Title: Kidney cytosol proteins in piglets fed a mycotoxin diet with grapeseed and sea buckthorn meal compared with a standard diet

Weaned piglets were fed for 30 days either a standard diet or one contaminated with aflatoxin B1 and ochratoxin A and supplemented with 5% grapeseed and sea buckthorn meal byproducts, which are rich in polyphenols, carotenoids and vitamins. Ochratoxin A is a well-known kidney toxin, and aflatoxin B1 mainly targets the liver. The kidney cytosolic fraction, the supernatant of a 100,000 × g spin, was compared between the diets.

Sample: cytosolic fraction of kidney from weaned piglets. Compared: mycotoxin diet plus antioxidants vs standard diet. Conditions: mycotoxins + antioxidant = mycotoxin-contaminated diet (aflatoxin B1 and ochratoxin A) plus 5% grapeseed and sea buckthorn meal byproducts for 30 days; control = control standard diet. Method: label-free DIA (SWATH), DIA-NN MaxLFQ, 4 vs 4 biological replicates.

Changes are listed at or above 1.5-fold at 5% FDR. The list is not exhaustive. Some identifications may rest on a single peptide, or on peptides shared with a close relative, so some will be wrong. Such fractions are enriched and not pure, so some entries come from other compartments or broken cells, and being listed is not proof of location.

Of 1535 proteins tested, 2 were higher and 4 lower in “mycotoxins + antioxidant” than in “control”.

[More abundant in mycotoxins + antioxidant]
HSPA6	2.6x, 4/4 agree
FBP2	1.9x, 4/4 agree

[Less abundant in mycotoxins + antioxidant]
KRT19	1.7x, 4/4 agree
HSPA1L	1.7x, 4/4 agree
USP7	1.7x, 4/4 agree
SPTAN1	1.5x, 4/4 agree

Few proteins pass the test for a difference between these diets. The largest rise is in HSPA6, a strictly stress-inducible Hsp70 family member, while the related HSPA1L is lower.